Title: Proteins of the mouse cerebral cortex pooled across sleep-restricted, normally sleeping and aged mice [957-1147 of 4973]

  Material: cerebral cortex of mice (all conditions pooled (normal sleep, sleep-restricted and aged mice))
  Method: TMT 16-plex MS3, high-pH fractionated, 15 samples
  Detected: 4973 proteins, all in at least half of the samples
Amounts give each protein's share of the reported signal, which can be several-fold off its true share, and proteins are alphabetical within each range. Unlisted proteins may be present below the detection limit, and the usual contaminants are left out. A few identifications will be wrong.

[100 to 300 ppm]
Symbol,Protein name
Abce1,ATP-binding cassette sub-family E member 1
Acaa2,"3-ketoacyl-CoA thiolase, mitochondrial"
Acadsb,"Short/branched chain specific acyl-CoA dehydrogenase, mitochondrial"
Acot13,Acyl-coenzyme A thioesterase 13
Acsl3,Fatty acid CoA ligase Acsl3
Actr10,Actin-related protein 10
Actr3b,Actin-related protein 3B
Adam11,Disintegrin and metalloproteinase domain-containing protein 11
Afdn,Afadin
Agap3,"Arf-GAP with GTPase, ANK repeat and PH domain-containing protein 3"
Agrn,Agrin
Ahsa1,Activator of 90 kDa heat shock protein ATPase homolog 1
Akap12,A-kinase anchor protein 12
Ank1,Ankyrin-1
Apoa1,Apolipoprotein A-I
Arhgap32,Rho GTPase-activating protein 32
Arhgap44,Rho GTPase-activating protein 44
Arhgap5,Rho GTPase-activating protein 5
Arhgef7,Rho guanine nucleotide exchange factor 7
Asah1,Acid ceramidase
Atp6v1f,V-type proton ATPase subunit F
Bcas3,BCAS3 microtubule associated cell migration factor
Bcat1,"Branched-chain-amino-acid aminotransferase, cytosolic"
Brsk1,Serine/threonine-protein kinase BRSK1
Cacna1a,Voltage-dependent P/Q-type calcium channel subunit alpha-1A
Cacna2d2,Voltage-dependent calcium channel subunit alpha-2/delta-2
Camk2d,Calcium/calmodulin-dependent protein kinase type II subunit delta
Camsap2,Calmodulin-regulated spectrin-associated protein 2
Cbr1,Carbonyl reductase [NADPH] 1
Ccar2,Cell cycle and apoptosis regulator protein 2
Ccdc88a,Girdin
Cd81,CD81 antigen
Cdc37,Hsp90 co-chaperone Cdc37
Cdh2,Cadherin-2
Cdk5,Cyclin-dependent kinase 5
Cfl2,Cofilin-2
Chchd3,MICOS complex subunit Mic19
Clasp1,CLIP-associating protein 1
Cltb,Clathrin light chain B
Cnrip1,CB1 cannabinoid receptor-interacting protein 1
Cntn2,Contactin-2
Cops5,COP9 signalosome complex subunit 5
Cotl1,Coactosin-like protein
Ctnnd1,Catenin delta-1
Cul2,Cullin-2
Dgkb,Diacylglycerol kinase beta
Dgkh,Diacylglycerol kinase eta
Dgki,Diacylglycerol kinase iota
Dgkz,Diacylglycerol kinase zeta
Dhrs1,Dehydrogenase/reductase SDR family member 1
Dhx15,ATP-dependent RNA helicase DHX15
Dmtn,Dematin
Dnpep,Aspartyl aminopeptidase
Dock9,Dedicator of cytokinesis protein 9
Eef1b,Elongation factor 1-beta
Efr3b,Protein EFR3 homolog B
Eif2s3x/Eif2s3y,"Eukaryotic translation initiation factor 2 subunit 3, X-linked"
Eif3l,Eukaryotic translation initiation factor 3 subunit L
Eif4e,Eukaryotic translation initiation factor 4E
Eif4g2,Eukaryotic translation initiation factor 4 gamma 2
Elp1,Elongator complex protein 1
Exoc2,Exocyst complex component 2
Farp1,"FERM, ARHGEF and pleckstrin domain-containing protein 1"
Fdps,Farnesyl pyrophosphate synthase
Fhl1,Four and a half LIM domains protein 1
Flot1,Flotillin-1
Fry,Protein furry homolog
G3bp2,Ras GTPase-activating protein-binding protein 2
G6pdx,Glucose-6-phosphate 1-dehydrogenase X
Gabrb2,Gamma-aminobutyric acid receptor subunit beta-2
Ganab,Neutral alpha-glucosidase AB
Gapvd1,GTPase-activating protein and VPS9 domain-containing protein 1
Gas7,Growth arrest-specific protein 7
Glod4,Glyoxalase domain-containing protein 4
Glrx3,Glutaredoxin-3
Gna13,Guanine nucleotide-binding protein subunit alpha-13
Grin2a,"Glutamate receptor ionotropic, NMDA 2A"
Grm2,Metabotropic glutamate receptor 2
Hadhb,"Trifunctional enzyme subunit beta, mitochondrial"
Hars1,"Histidine--tRNA ligase, cytoplasmic"
Hnrnpa1,Heterogeneous nuclear ribonucleoprotein A1
Hnrnpc,Heterogeneous nuclear ribonucleoproteins C1/C2
Hnrnpll,Heterogeneous nuclear ribonucleoprotein L-like
Hook3,Protein Hook homolog 3
Ilf2,Interleukin enhancer-binding factor 2
Inpp1,Inositol polyphosphate 1-phosphatase
Ipo9,Importin-9
Itpa,Inosine triphosphate pyrophosphatase
Kbtbd11,Kelch repeat and BTB domain-containing protein 11
Kctd16,BTB/POZ domain-containing protein KCTD16
Kif3a,Kinesin-like protein KIF3A
Lactb,"Serine beta-lactamase-like protein LACTB, mitochondrial"
Lamb2,Laminin subunit beta-2
Lrrc59,Leucine-rich repeat-containing protein 59
Map2k6,Dual specificity mitogen-activated protein kinase kinase 6
Map7d1,MAP7 domain-containing protein 1
Mapk8,Mitogen-activated protein kinase 8
Mat2a,S-adenosylmethionine synthase isoform type-2
Mccc2,"Methylcrotonoyl-CoA carboxylase beta chain, mitochondrial"
Me2,"NAD-dependent malic enzyme, mitochondrial"
Mfn2,Mitofusin-2
Mgll,Monoglyceride lipase
Mpp3,MAGUK p55 subfamily member 3
Mtco2,Cytochrome c oxidase subunit 2
Myef2,Myelin expression factor 2
Naa15,"N-alpha-acetyltransferase 15, NatA auxiliary subunit"
Naxe,NAD(P)H-hydrate epimerase
Ndufb5,"NADH dehydrogenase [ubiquinone] 1 beta subcomplex subunit 5, mitochondrial"
Ndufb7,NADH dehydrogenase [ubiquinone] 1 beta subcomplex subunit 7
Ndufb9,NADH dehydrogenase [ubiquinone] 1 beta subcomplex subunit 9
Necap1,Adaptin ear-binding coat-associated protein 1
Nedd4,E3 ubiquitin-protein ligase NEDD4
Nln,"Neurolysin, mitochondrial"
Nmt1,Glycylpeptide N-tetradecanoyltransferase 1
Nomo1,BOS complex subunit NOMO1
Nt5dc3,5'-nucleotidase domain-containing protein 3
Nudc,Nuclear migration protein nudC
Opcml,Opioid binding protein/cell adhesion molecule-like
Pcbp2,Poly(rC)-binding protein 2
Pcyt2,Ethanolamine-phosphate cytidylyltransferase
Pde1a,"Dual specificity calcium/calmodulin-dependent 3',5'-cyclic nucleotide phosphodiesterase 1A"
Pde4b,Phosphodiesterase
Pdia4,Protein disulfide-isomerase A4
Pdk2,"[Pyruvate dehydrogenase (acetyl-transferring)] kinase isozyme 2, mitochondrial"
Pkp4,Plakophilin-4
Plcl1,Inactive phospholipase C-like protein 1
Ppa1,Inorganic pyrophosphatase
Ppme1,Protein phosphatase methylesterase 1
Ppp1r7,Protein phosphatase 1 regulatory subunit 7
Ppp3cb,Serine/threonine-protein phosphatase 2B catalytic subunit beta isoform
Prkcd,Protein kinase C delta type
Prnp,Major prion protein
Psma4,Proteasome subunit alpha type-4
Psmc4,26S proteasome regulatory subunit 6B
Psmd11,26S proteasome non-ATPase regulatory subunit 11
Psmd12,26S proteasome non-ATPase regulatory subunit 12
Ptbp2,Polypyrimidine tract-binding protein 2
Ptges2,Prostaglandin E synthase 2
Ptpn23,Tyrosine-protein phosphatase non-receptor type 23
Rab18,Ras-related protein Rab-18
Rab5c,Ras-related protein Rab-5C
Rad23b,UV excision repair protein RAD23 homolog B
Rala,Ras-related protein Ral-A
Rangap1,Ran GTPase-activating protein 1
Rdh14,Retinol dehydrogenase 14
Relch,RAB11-binding protein RELCH
Rhot1,Mitochondrial Rho GTPase 1
Rps5,Small ribosomal subunit protein uS7
RTRAF,"RNA transcription, translation and transport factor protein"
Sacm1l,Phosphatidylinositol-3-phosphatase SAC1
Sccpdh,Saccharopine dehydrogenase-like oxidoreductase
Sec14l2,SEC14-like protein 2
Sec24b,"SEC24 homolog B, COPII coat complex component"
Selenbp1/Selenbp2,Methanethiol oxidase
Septin8,Septin-8
Sf3b1,Splicing factor 3B subunit 1
Sfxn5,Sideroflexin-5
Sh3gl3,Endophilin-A3
Slc16a1,Monocarboxylate transporter 1
Slc1a4,Neutral amino acid transporter A
Slc25a46,Mitochondrial outer membrane protein SLC25A46
Slc32a1,Vesicular inhibitory amino acid transporter
Slc8a1,Sodium/calcium exchanger 1
Snph,Syntaphilin
Snx2,Sorting nexin-2
Sorbs1,Sorbin and SH3 domain-containing protein 1
Sparcl1,SPARC-like protein 1
Srp68,Signal recognition particle subunit SRP68
Srp72,Signal recognition particle subunit SRP72
Srrm2,Serine/arginine repetitive matrix protein 2
Strn,Striatin
Syt7,Synaptotagmin-7
Tardbp,TAR DNA-binding protein 43
Timm44,Mitochondrial import inner membrane translocase subunit TIM44
Tjp2,Tight junction protein 2
Tom1l2,TOM1-like protein 2
Trappc8,Trafficking protein particle complex 8
Trim3,Tripartite motif-containing protein 3
Tsc2,Tuberin
Txn,Thioredoxin
Txnrd1,"Thioredoxin reductase 1, cytoplasmic"
Ube2m,NEDD8-conjugating enzyme Ubc12
Usp14,Ubiquitin carboxyl-terminal hydrolase 14
Vamp2,Vesicle-associated membrane protein 2
Vwa5a,von Willebrand factor A domain-containing protein 5A
Vwa8,von Willebrand factor A domain-containing protein 8
Wdr37,WD repeat-containing protein 37
Wfs1,Wolframin
Ykt6,Synaptobrevin homolog YKT6
Zc2hc1a,Zinc finger C2HC domain-containing protein 1A
Zfr,Zinc finger RNA-binding protein